Rattus norvegicus Eukaryotic initiation factor 4A-II (Eif4a2)

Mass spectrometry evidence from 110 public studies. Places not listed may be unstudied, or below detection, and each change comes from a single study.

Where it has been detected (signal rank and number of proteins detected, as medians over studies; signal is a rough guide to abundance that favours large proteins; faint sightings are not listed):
* INS-1 832/13 cells — no. 85 of 3200 (1 study)
* testis — no. 87 of 3000 (4 studies, 63 to 560)
* NR8383 cells — no. 98 of 3700 (2 studies, 57 to 140)
* NR8383 macrophages — no. 63 of 1300 (1 study)
* C6 cells — no. 100 of 1300 (1 study)
* trigeminal ganglion — no. 220 of 4800 (1 study)
* cerebellum molecular layer — no. 250 of 5100 (1 study)
* lateral septum — no. 220 of 3800 (1 study)
* cerebellar white matter — no. 260 of 4900 (1 study)
* spleen — no. 200 of 2600 (1 study)
* brain — no. 220 of 3000 (8 studies, middle half 190 to 490)
* medial amygdala — no. 270 of 4500 (1 study)
* frontal cortex — no. 370 of 5800 (2 studies, 260 to 470)
* right atrium — no. 370 of 5700 (1 study)
* bone marrow mesenchymal stromal cells — no. 430 of 7300 (1 study)
* left atrium — no. 380 of 5600 (1 study)
* submandibular gland — no. 370 of 4700 (1 study)
* INS-1E cells — no. 430 of 6300 (2 studies, 79 to 780)
* plantaris muscle — no. 180 of 1100 (1 study)
* hippocampus — no. 350 of 4000 (11 studies, middle half 300 to 380)
* left ventricle — no. 410 of 5400 (1 study)
* medial prefrontal cortex — no. 390 of 4500 (1 study)
* spinal dorsal horn — no. 240 of 1700 (1 study)
* heart ventricle — no. 270 of 2100 (1 study)
* atrial cardiomyocytes — no. 390 of 4400 (1 study)
* spinal cord — no. 460 of 5500 (4 studies, 340 to 1700)
* right ventricle — no. 350 of 3200 (2 studies, 340 to 350)
* muscle — no. 240 of 1400 (1 study)
* cochlea — no. 300 of 2000 (1 study)
* prostate — no. 430 of 3900 (1 study)
* cultured neuronal cells — no. 560 of 6300 (1 study)
* neocortex — no. 410 of 3300 (1 study)
* kidney — no. 470 of 4000 (6 studies, 260 to 1400)
* liver — no. 470 of 3300 (11 studies, middle half 320 to 1200)
* PC12 cells — no. 530 of 3600 (3 studies, 65 to 830)
* gastrocnemius muscle — no. 180 of 400 (1 study)
* skeletal muscle — no. 490 of 2600 (2 studies, 200 to 780)
* retina — no. 220 of 520 (2 studies, 180 to 260)
* ependymal cells — no. 350 of 1100 (1 study)
* heart — no. 520 of 2100 (13 studies, middle half 430 to 680)
* lung — no. 820 of 5100 (3 studies, 170 to 1100)
* INS-1 cells — no. 830 of 5000 (1 study)
* cerebrospinal fluid — no. 370 of 990 (1 study)
* cortical neurons — no. 700 of 3300 (2 studies, 620 to 780)
* nucleus accumbens — no. 970 of 5900 (2 studies, 550 to 1400)
* primary hepatocytes — no. 600 of 2200 (1 study)
* primitive heart tube — no. 1100 of 7100 (1 study)
* cardiomyocytes — no. 810 of 3500 (4 studies, 280 to 1500)
* cerebral cortex — no. 870 of 3900 (1 study)
* neurointermediate lobe of pituitary — no. 1300 of 7400 (2 studies, 1300 to 1400)
* bronchoalveolar lavage fluid — no. 510 of 1100 (1 study)
* heart primordium — no. 1300 of 7200 (1 study)
* heart left ventricle — no. 980 of 3300 (5 studies, 340 to 1100)
* spermatids — no. 1100 of 4200 (1 study)
* spermatocytes — no. 1300 of 4300 (1 study)
* RCS cells — no. 1300 of 3400 (1 study)
* ovary — no. 1100 of 2400 (1 study)
* Sertoli cells — no. 1500 of 4400 (1 study)
* colon — no. 1100 of 1800 (1 study)
* astrocytes — no. 1600 of 3700 (1 study)
* cardiac fibroblasts — no. 1500 of 2800 (1 study)
* cardiomyocyte-neuron co-culture — no. 1400 of 2500 (1 study)
* glomerulus — no. 2200 of 6200 (1 study)
* kidney tubules — no. 2300 of 5900 (1 study)
* thymus — no. 1900 of 3800 (1 study)
* R28 cells — no. 2500 of 4200 (1 study)

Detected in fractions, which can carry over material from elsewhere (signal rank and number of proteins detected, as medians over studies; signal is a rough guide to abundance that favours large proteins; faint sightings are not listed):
* INS-1E cells, cytoplasm — no. 55 of 6800 (1 study)
* INS-1E cells, membranes — no. 230 of 9300 (1 study)
* PC12 cells, culture medium — no. 180 of 1600 (2 studies, 130 to 220)
* NR8383 macrophages, culture medium — no. 120 of 540 (1 study)
* INS-1E cells, nucleus — no. 500 of 9300 (1 study)
* frontal cortex, synaptosomes — no. 490 of 6700 (1 study)
* NR8383 cells, culture medium — no. 130 of 450 (1 study)
* prefrontal cortex, synaptosomes — no. 280 of 1800 (1 study)
* hippocampus, synaptoneurosomes — no. 470 of 3800 (1 study)
* spermatids, manchette — no. 350 of 1700 (1 study)
* hippocampus, synaptosomes — no. 540 of 2100 (1 study)
* cultured neuronal cells, culture medium — no. 640 of 2900 (1 study)
* right ventricle, mitochondria — no. 650 of 2500 (1 study)
* striatum, membranes — no. 650 of 2400 (1 study)

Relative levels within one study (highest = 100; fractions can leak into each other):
* testis 100, brain 69, skeletal muscle 67, lung 53, down to heart 29
* testis 100, skeletal muscle 65, kidney 52, lung 41
* testis 100, brain 57, kidney 45, liver 43
* fractions of INS-1E cells: cytoplasm 100, whole 37, membranes 19, nucleus 14

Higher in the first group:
* membrane-enriched fraction of rat L6 myoblast cell line differentiated into myotubes | 3 days of differentiation vs undifferentiated myoblasts | 1.9x (n=3)
* membrane-enriched fraction of rat L6 myoblast cell line differentiated into myotubes | 7-day myotubes vs undifferentiated myoblasts | 2.4x (n=3)

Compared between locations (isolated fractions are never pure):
* Rattus norvegicus INS-1E cells | cytoplasm vs total lysate | 1.9x higher (n=3)
* Rattus norvegicus INS-1E cells | membrane fraction vs total lysate | 2.4x lower (n=3)
* Rattus norvegicus INS-1E cells | nucleus vs total lysate | 2.8x lower (n=3)
* Rattus norvegicus | skeletal muscle vs heart | 2.7x higher (n=8, technical repeats)
* Rattus norvegicus | testis vs liver, both fresh frozen | 1.9x higher (n=4)
* Rattus norvegicus | testis vs kidney | 2x higher (n=4)
* Rattus norvegicus | testis vs liver | 2x higher (n=3)